Homo sapiens LLGL2 (LLGL scribble cell polarity complex component 2) (entries 1 to 195 of 390)

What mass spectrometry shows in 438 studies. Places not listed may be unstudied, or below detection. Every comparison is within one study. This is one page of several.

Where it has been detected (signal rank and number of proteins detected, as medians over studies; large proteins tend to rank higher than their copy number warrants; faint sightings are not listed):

• gastric tumor stroma [rank 130 of 1500 (1 study)]
• intestinal epithelial cell monolayers [rank 280 of 5500 (1 study)]
• enteroids [rank 370 of 6300 (1 study)]
• MCF7 and T47D cells [rank 560 of 7400 (1 study)]
• jejunal enteroids [rank 670 of 6700 (1 study)]
• colon goblet cells [rank 720 of 6800 (1 study)]
• MCF7-TR cells [rank 500 of 3100 (1 study)]
• nasal epithelium ALI culture [rank 660 of 4300 (1 study)]
• SW1463 cells [rank 930 of 8600 (1 study)]
• nasal epithelium ALI culture (Homo sapiens with Severe acute respiratory syndrome coronavirus 2) [rank 690 of 4300 (1 study)]
• LS180 cells [rank 1200 of 11000 (1 study)]
• kidney tubules [rank 820 of 5000 (1 study)]
• transplanted colon organoids [rank 830 of 4700 (1 study)]
• prostate tumor orthograft (Homo sapiens with Mus musculus) [rank 660 of 3000 (1 study)]
• induced hepatocytes [rank 970 of 5900 (1 study)]
• kidney tubulointerstitium [rank 1100 of 6800 (1 study)]
• NCI-H292 cells [rank 1000 of 6000 (1 study)]
• GP2d cells [rank 1100 of 6200 (1 study)]
• MCF7 cells [rank 920 of 4600 (31 studies, middle half 720 to 1900)]
• LS1034 cells [rank 1300 of 7900 (1 study)]
• intestinal organoid monolayers (Homo sapiens with microbial community) [rank 1100 of 6300 (1 study)]
• colon organoids [rank 920 of 3300 (3 studies, 590 to 1100)]
• NCI-H660 cells [rank 1500 of 9500 (1 study)]
• BT-20 cells [rank 1500 of 8100 (1 study)]
• KM12C cells [rank 1400 of 6800 (1 study)]
• colorectal cancer organoids [rank 1400 of 6200 (3 studies, 1300 to 1700)]
• intestine [rank 880 of 2600 (1 study)]
• Capan-2 cells [rank 1300 of 4900 (1 study)]
• KM12 cells [rank 1300 of 5500 (2 studies, 1200 to 1500)]
• gastric tumor tissue immune cells [rank 740 of 1600 (1 study)]
• KM12SM cells [rank 1500 of 6700 (1 study)]
• colorectal adenoma [rank 1400 of 5200 (2 studies, 1200 to 1600)]
• kidney cortex [rank 1300 of 4600 (2 studies, 1000 to 1600)]
• hepatic progenitor cells [rank 1100 of 3400 (1 study)]
• colon mucosa [rank 1200 of 3700 (4 studies, 970 to 1500)]
• pancreatic stroma [rank 1400 of 5300 (1 study)]
• pancreatic neuroendocrine neoplasm [rank 1600 of 7000 (1 study)]
• exocrine pancreas [rank 1500 of 5800 (2 studies, 1500 to 1600)]
• small airway [rank 1000 of 2600 (1 study)]
• esophagus [rank 1400 of 4600 (4 studies, 940 to 2400)]
• colon [rank 1400 of 4300 (6 studies, 1100 to 2000)]
• ovarian carcinoma [rank 1400 of 4400 (1 study)]
• hESC-derived organoids [rank 1800 of 7200 (1 study)]
• ileal surface epithelium [rank 680 of 1100 (1 study)]
• kidney [rank 1300 of 3900 (5 studies, 1200 to 2200)]
• RERF-LC-KJ cells [rank 1200 of 3300 (1 study)]
• mammary epithelial and breast cancer cell lines [rank 1400 of 4300 (1 study)]
• T47D cells [rank 1500 of 5200 (6 studies, 930 to 1900)]
• Ishikawa cells [rank 1800 of 6800 (1 study)]
• HPAF-II cells [rank 1500 of 4900 (1 study)]
• cervical squamous cell carcinoma cells [rank 1700 of 6300 (1 study)]
• exocrine pancreas parenchyma [rank 1700 of 5900 (1 study)]
• pancreatic islets [rank 1700 of 5800 (2 studies, 1200 to 2200)]
• organotypic epidermis [rank 1800 of 6700 (1 study)]
• cardiac organoids [rank 1800 of 6600 (1 study)]
• MDA-MB-468 cells [rank 1800 of 6200 (4 studies, 1200 to 2000)]
• lung [rank 2000 of 7300 (4 studies, 1100 to 2300)]
• honeycomb cyst airway [rank 1400 of 3500 (1 study)]
• BT-474 cells [rank 1800 of 5800 (4 studies, 780 to 2500)]
• hepatocyte-like cells [rank 1300 of 3300 (1 study)]
• colorectal tumor [rank 1700 of 5100 (4 studies, 1400 to 2700)]
• pancreas [rank 1800 of 5400 (4 studies, 1200 to 2400)]
• SW620 cells [rank 2000 of 6800 (3 studies, 1700 to 2700)]
• HPAC cells [rank 1900 of 6100 (1 study)]
• mammary xenograft tumor (Homo sapiens with Mus musculus) [rank 2200 of 8100 (1 study)]
• OE33 cells [rank 1600 of 4600 (2 studies, 1600 to 1700)]
• D283 Med cells [rank 2400 of 9600 (1 study)]
• KM12L4a cells [rank 1800 of 5600 (1 study)]
• pancreatic duct-like organoids [rank 1800 of 5200 (2 studies, 1500 to 2000)]
• SW48 cells [rank 1400 of 3400 (1 study)]
• gastric cancer cell lines [rank 2200 of 7500 (1 study)]
• Calu-3 cells (Homo sapiens with Severe acute respiratory syndrome coronavirus 2) [rank 2200 of 7400 (4 studies, 1600 to 2600)]
• HCT116 cells [rank 2000 of 5900 (26 studies, middle half 1600 to 2400)]
• NUGC cells [rank 1200 of 2200 (1 study)]
• SK-BR-3 cells [rank 1900 of 5600 (3 studies, 630 to 2200)]
• 22Rv1 cells [rank 1900 of 5600 (6 studies, 1600 to 3300)]
• jejunal mucosa [rank 2100 of 6400 (1 study)]
• tumor [rank 2000 of 6200 (1 study)]
• patient-derived tumoroids [rank 2100 of 6600 (1 study)]
• lung airway cells [rank 1000 of 1500 (1 study)]
• DLD-1 cells [rank 1700 of 3800 (9 studies, middle half 1400 to 1700)]
• KYSE-270 cells [rank 2500 of 8300 (1 study)]
• CaOV3 cells [rank 1900 of 5000 (1 study)]
• air-liquid interface bronchial epithelial cultures (Homo sapiens with Rhinovirus C) [rank 1200 of 1900 (1 study)]
• Panc 10.05 cells [rank 2100 of 5500 (1 study)]
• choroid plexus organoids [rank 2200 of 6300 (1 study)]
• A549 cells (Homo sapiens with Severe acute respiratory syndrome coronavirus 2) [rank 1900 of 4500 (3 studies, 1500 to 2800)]
• pancreatic tumor epithelium [rank 1600 of 3200 (1 study)]
• SNU-C5 cells (Homo sapiens with Escherichia coli) [rank 2700 of 9100 (1 study)]
• HT-29 cells [rank 2400 of 7100 (6 studies, 1600 to 3300)]
• breast tumor [rank 1900 of 4600 (5 studies, 1400 to 2800)]
• ovarian tumor [rank 2500 of 7300 (3 studies, 2000 to 2900)]
• prostate cancer organoids [rank 2400 of 7100 (1 study)]
• Calu-3 cells [rank 2500 of 7400 (2 studies, 2400 to 2500)]
• skin organoid epidermis [rank 2400 of 7100 (1 study)]
• ileum [rank 1700 of 3500 (1 study)]
• MCF10A cells [rank 2300 of 6300 (5 studies, 1700 to 4300)]
• SNU-C5 cells [rank 2600 of 8000 (1 study)]
• Hep3B2.1-7 cells [rank 2400 of 6600 (1 study)]
• SU.86.86 cells [rank 2700 of 7900 (1 study)]
• ascending colon [rank 1400 of 2300 (1 study)]
• HCCLM3 cells [rank 2300 of 5800 (1 study)]
• metastatic pancreatic ductal adenocarcinoma tumor [rank 2500 of 7000 (1 study)]
• SK-OV-3 cells [rank 1900 of 3900 (2 studies)]
• hepatocytes [rank 2100 of 4500 (5 studies, 1900 to 2300)]
• Huh7 cells (Homo sapiens with Severe acute respiratory syndrome coronavirus 2) [rank 2000 of 4200 (1 study)]
• SKOV3-IP1 cells [rank 2500 of 6300 (1 study)]
• jejunal enterocytes [rank 2500 of 6200 (1 study)]
• SW480 cells [rank 2600 of 6900 (7 studies, 1600 to 4500)]
• AsPC-1 cells [rank 2300 of 5300 (2 studies, 1700 to 2900)]
• lung adenocarcinoma cells [rank 2700 of 7100 (2 studies, 2100 to 3200)]
• bronchial epithelial cells (Homo sapiens with Severe acute respiratory syndrome coronavirus 2) [rank 2300 of 5400 (1 study)]
• iPSC-derived midbrain progenitor cells [rank 2600 of 6700 (1 study)]
• bronchial epithelial cells (Homo sapiens with Severe acute respiratory syndrome-related coronavirus) [rank 2400 of 5400 (1 study)]
• Caco-2 cells (Homo sapiens with Severe acute respiratory syndrome coronavirus 2) [rank 2300 of 5200 (3 studies, 1700 to 2500)]
• AGS cells [rank 2400 of 5300 (3 studies, 2000 to 4000)]
• MKN cells [rank 1500 of 2200 (1 study)]
• NCI-H1568 cells [rank 2800 of 7200 (1 study)]
• Caco-2 cells [rank 2400 of 5200 (5 studies, 970 to 4000)]
• A431 cells [rank 3000 of 8000 (2 studies, 2900 to 3000)]
• prostate cancer cells [rank 3000 of 8400 (2 studies, 2700 to 3400)]
• TT cells [rank 3000 of 8100 (1 study)]
• MDA-MB-231-LM2 cells [rank 2500 of 5600 (1 study)]
• H441 cells [rank 3000 of 7700 (2 studies, 2900 to 3000)]
• induced pluripotent stem cells [rank 3000 of 7800 (13 studies, middle half 2500 to 3600)]
• A549 cells (Homo sapiens with Influenza A virus) [rank 3100 of 8600 (3 studies, 2600 to 3600)]
• MDA-MB-231 cells [rank 2600 of 5900 (7 studies, 1400 to 5300)]
• OE19 cells [rank 1900 of 3200 (1 study)]
• OVCAR-8 cells [rank 2800 of 6600 (1 study)]
• skin [rank 2300 of 4500 (4 studies, 1700 to 2800)]
• A549-hACE2 cells [rank 2800 of 6700 (1 study)]
• iPS cells [rank 2900 of 7100 (2 studies, 2300 to 3600)]
• esophageal epithelium [rank 1700 of 2500 (1 study)]
• luminal progenitor cells [rank 2700 of 5800 (1 study)]
• LS174T cells [rank 2400 of 4700 (2 studies, 1700 to 3100)]
• A549 cells (Homo sapiens with Simian adenovirus Y25 with Severe acute respiratory syndrome coronavirus 2) [rank 2800 of 6400 (1 study)]
• A549-hACE2 cells (Homo sapiens with Severe acute respiratory syndrome coronavirus 2) [rank 2900 of 6700 (1 study)]
• HaCaT cells [rank 3000 of 7100 (4 studies, 2000 to 3100)]
• tear fluid [rank 2000 of 3200 (2 studies, 2000 to 2100)]
• bronchial epithelial cells [rank 2400 of 4600 (2 studies, 2100 to 2700)]
• HepG2 cells [rank 3100 of 7400 (14 studies, middle half 2500 to 3400)]
• low-grade serous ovarian carcinoma cell lines [rank 2700 of 5500 (1 study)]
• embryonic stem cells [rank 3100 of 7200 (5 studies, 1800 to 5100)]
• low-grade serous ovarian cancer cells [rank 2100 of 3400 (1 study)]
• ovarian clear cell carcinoma cells [rank 2800 of 6100 (1 study)]
• colon cancer cells [rank 2900 of 6100 (1 study)]
• rectal cancer [rank 2300 of 4000 (1 study)]
• EBC-1 cells [rank 3100 of 7100 (1 study)]
• N/TERT-1 keratinocytes [rank 3100 of 6900 (1 study)]
• HaCaT cells (Homo sapiens with Human alphaherpesvirus 1) [rank 2800 of 5800 (1 study)]
• A549 cells (Homo sapiens with Human adenovirus C serotype 5) [rank 2800 of 5600 (1 study)]
• H9 embryonic stem cells [rank 2600 of 4600 (1 study)]
• placenta barrier model [rank 3200 of 7000 (1 study)]
• cultured cancer cells [rank 3500 of 8300 (1 study)]
• Merkel cell carcinoma xenograft tumor (Homo sapiens with Mus musculus) [rank 4000 of 11000 (1 study)]
• liver [rank 2700 of 4900 (11 studies, middle half 2200 to 3100)]
• LM3 cells [rank 2800 of 5300 (1 study)]
• A549 cells (Homo sapiens with Influenza B virus) [rank 2800 of 5300 (1 study)]
• thyroid gland [rank 2500 of 4000 (1 study)]
• NIH:OVCAR-3 cells [rank 2700 of 4900 (1 study)]
• A549 cells [rank 3200 of 6700 (20 studies, middle half 2700 to 3500)]
• OVSAHO cells [rank 2800 of 5000 (1 study)]
• LNCaP AI cells [rank 3200 of 6700 (1 study)]
• liver metastasis [rank 3300 of 7000 (1 study)]
• BT-549 cells [rank 3000 of 5900 (2 studies, 2700 to 3300)]
• germinal vesicle oocytes [rank 3100 of 6000 (1 study)]
• HCT-15 cells [rank 3000 of 5900 (2 studies, 2500 to 3500)]
• LNCaP cells [rank 3400 of 7400 (2 studies, 3100 to 3800)]
• SW480 and SW620 cells [rank 2400 of 3700 (1 study)]
• liver spheroids [rank 3100 of 5900 (1 study)]
• EGI-1 cells [rank 3100 of 5800 (1 study)]
• SNU-423 cells [rank 3300 of 6600 (1 study)]
• pancreatic tumor [rank 3700 of 8200 (2 studies)]
• IGROV1 cells [rank 2900 of 5200 (1 study)]
• renal proximal tubular epithelial cells [rank 3600 of 7500 (1 study)]
• iPSC-derived cardiac cells [rank 3400 of 6800 (1 study)]
• NCI-H2030 cells [rank 3300 of 6500 (2 studies, 2000 to 4700)]
• MFM223 and MDA-MB-231 cells [rank 3500 of 6900 (1 study)]
• iPSC-derived cardiomyocytes [rank 3400 of 6500 (3 studies, 2900 to 3900)]
• renal proximal tubular epithelial cells (Homo sapiens with BK polyomavirus) [rank 3700 of 7500 (1 study)]
• VCaP cells [rank 3600 of 7100 (1 study)]
• primary hepatocytes [rank 3100 of 5400 (2 studies, 2900 to 3400)]
• cultured breast cell line [rank 3600 of 6900 (1 study)]
• breast [rank 3500 of 6600 (2 studies, 2400 to 4600)]
• MDA-MB-415 cells [rank 2800 of 4000 (1 study)]
• trophectoderm-like cells [rank 4000 of 8600 (1 study)]
• OVCAR-3 cells [rank 4100 of 8700 (2 studies, 3300 to 4800)]
• urothelial cells (Homo sapiens with BK polyomavirus) [rank 3800 of 7500 (1 study)]
• anterior lens capsule [rank 3200 of 5500 (1 study)]
• HEK293 cells [rank 3800 of 7300 (12 studies, middle half 3300 to 4200)]
• urothelial cells [rank 3900 of 7500 (1 study)]
• embryoid bodies [rank 3800 of 7200 (1 study)]
• PC-3 cells [rank 3900 of 7500 (4 studies, 2700 to 5200)]
• A549-ACE2 cells [rank 3500 of 6000 (2 studies, 3200 to 3800)]
• PEO1 cells [rank 3600 of 6300 (1 study)]